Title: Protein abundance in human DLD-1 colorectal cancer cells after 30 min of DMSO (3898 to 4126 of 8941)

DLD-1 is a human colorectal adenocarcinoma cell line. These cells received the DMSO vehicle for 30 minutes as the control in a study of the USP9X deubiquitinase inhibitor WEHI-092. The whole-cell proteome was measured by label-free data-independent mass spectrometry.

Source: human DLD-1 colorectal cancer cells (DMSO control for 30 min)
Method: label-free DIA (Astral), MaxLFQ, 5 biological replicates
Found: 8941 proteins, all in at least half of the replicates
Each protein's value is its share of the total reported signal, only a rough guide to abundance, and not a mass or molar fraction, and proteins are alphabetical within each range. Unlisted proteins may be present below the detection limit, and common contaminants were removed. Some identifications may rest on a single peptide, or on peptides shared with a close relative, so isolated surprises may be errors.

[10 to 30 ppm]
ABCC1
ABLIM1
ABRAXAS2
ACSF3
ACTR5
ADGRG1
ADISSP
AGO1
AHNAK2
AKT1
AKT1S1
ALG8
ALG9
ANAPC16
ANXA9
ARAP1
ARHGEF10L
ARID2
ARL14EP
ATAD2
ATR
BCL10
BCS1L
BLOC1S1
BMI1
BRD9
BUD13
C11orf68
C2CD5
C6orf132
CA13
CANT1
CARNMT1
CCNA2
CDCA7L
CDK7
CEP131
CERT1
CHAC2
CHD1L
CHMP1B
CHMP7
CHUK
CIAO2A
CNPY3
COG3
COX6B1
CSNK1D
CTSC
CUSTOS
CUTC
CYBC1
CYFIP2
CYTH2
DAGLB
DCAF5
DDB2
DDX28
DDX55
DIAPH2
DLG3
DNM3
DPH2
DSCC1
ECD
EHHADH
EML2
EPN2
ERAL1
EXD2
EXOC3
EZH2
FAM177A1
FAM32A
FCF1
FKBP14
FOXK1
FTO
FTSJ1
GALM
GALNT3
GGA1
GINS1
GLTP
GNPAT
GPATCH4
GSKIP
GSTZ1
GTF2H5
GTPBP3
HGFAC
HOOK2
IBA57
IFT74
INTS14
IRF2BPL
ISCU
ITM2C
KAT7
KDELR1
KEAP1
KIAA2013
LCMT1
LCP1
LIMD1
LLGL1
LPIN1
LRP8
LZTS2
MACROD1
MCCC1
MECP2
MED10
MED17
MED29
METTL13
METTL3
MGAT2
MINDY4
MMS22L
MRPL18
MRPS18C
MRTFB
NCOA6
NCOA7
NCOR1
NDUFAF7
NECAP1
NEMF
NEMP1
NFKBIE
NISCH
NME7
NOL8
NOMO2/NOMO3
NPRL3
NSD2
NSMCE1
NUBPL
NUDT3
NUMB
NXT1
PAPSS2
PCIF1
PDZD11
PGGT1B
PHF14
PIGS
PIP4K2A
PLCG1
PLSCR3
POGLUT1
POLA1
POM121
POP4
PPIL2
PPM1F
RAB22A
RAMAC
RAP2B
RAPH1
RAVER2
RBM41
RBM6
RBMX2
REXO4
RNF187
RNGTT
SATB2
SDE2
SH3BP1
SH3KBP1
SHC1
SHROOM3
SLC16A3
SLC25A12
SLC35B2
SMC6
SMURF1
SNTB1
SNX17
SP1
SPANXB1
SPC25
SRFBP1
SRGAP1
SRPK2
SSH3
STARD10
STAT6
STX18
SUGP1
SURF1
SUZ12
SZRD1
TESC
TIMMDC1
TMEM179B
TMEM87A
TNRC18
TOMM5
TPBG
TRAPPC4
TRIM26
TRMT5
TSPAN14
TSPAN6
TUBGCP6
TXNRD2
UBP1
UBR5
UPF2
UPF3B
UQCC2
UQCC3
UQCC6
USP25
VMA12
VPS26C
VPS51
VPS53
WARS2
WASHC3
WDR33
WDR4
WIPF2
YRDC
ZDHHC20
ZKSCAN1